# RE50471p (CG8209) in Drosophila melanogaster

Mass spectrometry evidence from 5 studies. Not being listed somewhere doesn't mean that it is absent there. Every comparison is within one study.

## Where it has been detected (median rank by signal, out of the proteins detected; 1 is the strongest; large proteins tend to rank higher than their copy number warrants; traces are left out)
  embryo	rank 450 of 1600 (1 study)
  head	rank 1100 of 5300 (1 study)
  whole body	rank 960 of 3100 (1 study)
  midgut	rank 1600 of 2400 (1 study)

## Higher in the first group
  indirect flight muscles of adult Drosophila melanogaster; salm knockdown vs wild type: 2x (n=2)
  midguts of w1118 Drosophila melanogaster animals; 0 h RPF vs -4 h RPF: 1.6x (n=4)

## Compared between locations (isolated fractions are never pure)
  Drosophila melanogaster; jump muscle vs flight muscle: 1.7x higher (n=2)